Title: accD – Acetyl-coenzyme A carboxylase carboxyl transferase subunit beta, chloroplastic in Arabidopsis thaliana

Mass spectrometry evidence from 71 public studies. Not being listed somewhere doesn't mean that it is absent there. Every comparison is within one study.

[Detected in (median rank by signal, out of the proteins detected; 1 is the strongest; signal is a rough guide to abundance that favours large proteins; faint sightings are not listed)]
* seed; no. 610 of 7800 (1 study)
* rosette; no. 440 of 3100 (4 studies, 380 to 700)
* embryo; no. 440 of 1900 (1 study)
* dry seed; no. 560 of 2800 (1 study)
* leaf epidermis; no. 680 of 3700 (1 study)
* leaf epidermis (Arabidopsis thaliana with Fusarium graminearum); no. 750 of 3600 (1 study)
* whole plant; no. 860 of 4600 (5 studies, 630 to 3200)
* shoot; no. 870 of 4400 (5 studies, 420 to 2300)
* seedling; no. 870 of 4000 (19 studies, middle half 720 to 1100)
* cell suspension culture; no. 1000 of 4800 (1 study)
* leaf; no. 890 of 2600 (14 studies, middle half 830 to 980)
* seedling (Arabidopsis thaliana with Actinacidiphila bryophytorum); no. 860 of 2400 (1 study)
* seedling (Arabidopsis thaliana with Actinacidiphila cocklensis); no. 860 of 2400 (1 study)
* mature pollen; no. 1200 of 3700 (1 study)
* root; no. 1500 of 5700 (6 studies, 490 to 2900)
* cultured cells; no. 1600 of 3500 (3 studies, 1300 to 1900)

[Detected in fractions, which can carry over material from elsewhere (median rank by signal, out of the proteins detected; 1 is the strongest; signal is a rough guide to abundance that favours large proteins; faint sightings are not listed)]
* leaf, chloroplasts; no. 190 of 1400 (1 study)
* inflorescence, nuclei-enriched extract; no. 370 of 3200 (1 study)
* seed, monosomes; no. 540 of 6300 (1 study)
* cultured cells, clathrin-coated vesicles; no. 520 of 3400 (1 study)
* chloroplasts; no. 580 of 3700 (1 study)
* seed, polysomes; no. 700 of 5300 (1 study)
* leaf, cell wall; no. 470 of 2300 (1 study)
* cotyledon, soluble fraction; no. 480 of 1800 (1 study)
* leaf, thylakoid membranes; no. 560 of 2000 (1 study)
* shoot, thylakoids; no. 720 of 2600 (1 study)

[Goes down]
* combined high light and chilling stress (72 h) vs control conditions, in Col-0 — rosette leaves of Arabidopsis thaliana Col-0 plants — 2× (n=3)
* pNHP2 line vs wild type — leaves of 28-day-old Arabidopsis thaliana plants — 1.5× (n=3)
* imbibed (48 h) vs after-ripened seeds, monosomal fraction — seeds of Arabidopsis thaliana accession Cvi-0 — 2.2× (n=3)
* Cvi-0 vs Col-0, imbibed seeds, monosomal fraction — seeds of Arabidopsis thaliana accession Cvi-0 vs seeds of Arabidopsis thaliana accession Col-0 — 2.8× (n=3)
* Cvi-0 vs Col-0, imbibed seeds, polysomal fraction — seeds of Arabidopsis thaliana accession Cvi-0 vs seeds of Arabidopsis thaliana accession Col-0 — 1.8× (n=3)
* gun1-101 clpc1 double mutant (20 days) vs wild type (11 days) — seedlings of Arabidopsis thaliana Col-0 — 1.7× (n=3)
* bpg2-2 mutant vs wild type — 3-day-old Arabidopsis thaliana seedlings — 2.3× (n=3)
* heterozygous uS10c deletion vs wild type — 3-day-old Arabidopsis thaliana seedlings — 1.6× (n=3)
* bpg2 mutant with heterozygous uS10c deletion vs wild type — 3-day-old Arabidopsis thaliana seedlings — 3.3× (n=3)
* lincomycin vs untreated, in Col-0 — 6-day-old Arabidopsis thaliana Col-0 seedlings — 6.5× (n=3)
* lincomycin vs untreated, in gun1-102 mutant — 6-day-old Arabidopsis thaliana gun1-102 mutant seedlings — 5.6× (n=3)
* var1-1 mutant vs wild type, under cold stress at 12 °C — whole Arabidopsis thaliana plants — 4.1× (n=3)
* carbon starvation vs control with carbon — Arabidopsis thaliana Col-0 plants — 1.5× (n=4)
* nitrogen starvation vs control with nitrogen — Arabidopsis thaliana Col-0 plants — 2.1× (n=4)
* nitrogen starvation vs control with nitrogen, in atg5 knockout — Arabidopsis thaliana plants — 2.8× (n=4)
* nitrogen starvation vs control with nitrogen, in atg7 knockout — Arabidopsis thaliana plants — 2.9× (n=4); this study has 2 more such comparisons

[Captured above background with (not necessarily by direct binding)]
* NRPD1-3xFLAG pull-down vs nrpd1-3 mutant without tag — anti-FLAG pull-downs from flowers of Arabidopsis thaliana — 3.2× (n=3)
* YFP-PAD4 pull-down vs YFP alone — GFP-trap pull-downs from rosette leaves of Arabidopsis thaliana 6 h after Pf0-1 avrRps4 infiltration — 3.7× (n=4)
* SAG101-YFP pull-down vs YFP alone — GFP-trap pull-downs from rosette leaves of Arabidopsis thaliana 6 h after Pf0-1 avrRps4 infiltration — 3× (n=4)
* AP-3β-GFP pull-down vs GFP alone — anti-GFP pull-downs from 7-day-old Arabidopsis thaliana seedlings expressing AP-3β-GFP vs anti-GFP pull-downs from 7-day-old Arabidopsis thaliana seedlings expressing GFP — quantified only in AP-3β-GFP (n=2)
* SWP73B-YFP pull-down vs YFP-only control — anti-GFP pull-downs from three-week-old Arabidopsis thaliana plants — 3.5× (n=6)
* SWP73A-YFP pull-down vs YFP-only control — anti-GFP pull-downs from three-week-old Arabidopsis thaliana plants — 11× (n=6)
* SWI3D-YFP pull-down vs YFP-only control — anti-GFP pull-downs from three-week-old Arabidopsis thaliana plants — 7.6× (n=3)
* AtMC3-GFP pull-down vs wild-type (no GFP) pull-down, both well-watered — anti-GFP pull-downs from 3-week-old Arabidopsis thaliana plants — 2.1× (n=4)
* AtMC3-GFP pull-down vs wild-type (no GFP) pull-down, both after water withdrawal for 5 days — anti-GFP pull-downs from 3-week-old Arabidopsis thaliana plants — 3.8× (n=4)